**Portal vein versus cardiac blood plasma metabolites in high-fat-fed 129S1 mice**

Male 129S1 mice, a strain resistant to diet-induced obesity and insulin resistance, were fed a 60% fat diet for 12 weeks. Plasma was then taken from the portal vein and by cardiac puncture and profiled by HILIC LC-MS in positive mode. Portal blood drains the intestine and reaches the liver before entering the general circulation, so metabolites higher in portal plasma point to gut absorption or microbial production. Metabolites lower there point to uptake by the gut or release by the liver or other tissues.

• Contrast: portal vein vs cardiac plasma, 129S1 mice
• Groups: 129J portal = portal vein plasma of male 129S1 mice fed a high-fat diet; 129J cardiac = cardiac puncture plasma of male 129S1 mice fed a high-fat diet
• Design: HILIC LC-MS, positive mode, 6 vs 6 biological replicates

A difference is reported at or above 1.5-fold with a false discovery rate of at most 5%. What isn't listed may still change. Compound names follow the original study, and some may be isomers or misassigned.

Of 138 compounds tested, 6 were higher and 15 lower in “129J portal” than in “129J cardiac”.

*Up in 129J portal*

| molecule | fold change | consistent replicates |
| --- | --- | --- |
| PC P-38:5 or PC O-38:6 | 2.6-fold | 6/6 |
| Phosphocholine | 2.1-fold | 6/6 |
| Glutamic acid | 2-fold | 6/6 |
| N-Acetylgalactosamine | 1.9-fold | 6/6 |
| Asparagine | 1.7-fold | 6/6 |
| Choline | 1.5-fold | 6/6 |

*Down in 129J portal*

| compound | fold change | consistent replicates |
| --- | --- | --- |
| Methionine sulfoxide | 3.2-fold | 6/6 |
| Sphinganine | 2.9-fold | 6/6 |
| Cytosine | 2.5-fold | 6/6 |
| Kynurenic acid | 2.4-fold | 6/6 |
| Ala-Ala | 2.3-fold | 6/6 |
| Thiamine | 2.3-fold | 6/6 |
| Glutamine | 2.2-fold | 6/6 |
| 7-Methylguanine | 2.1-fold | 6/6 |
| CAR DC3:0(2Me) | 1.9-fold | 5/6 |
| Putrescine | 1.8-fold | 6/6 |
| 5-Methylcytidine | 1.7-fold | 6/6 |
| Dimethylglycine | 1.7-fold | 6/6 |
| Deoxycytidine | 1.6-fold | 6/6 |
| PC P-38:6 or PC O-38:7 | 1.6-fold | 6/6 |
| Imidazoleacetic acid | 1.5-fold | 6/6 |

Glutamic acid is higher in portal plasma and glutamine lower, which fits the intestinal lining's known use of glutamine as a fuel and its release of glutamate. Phosphocholine, choline and N-acetylgalactosamine are also higher on the portal side. Cardiac-puncture plasma reflects mixed systemic blood that has already passed through the liver and other organs.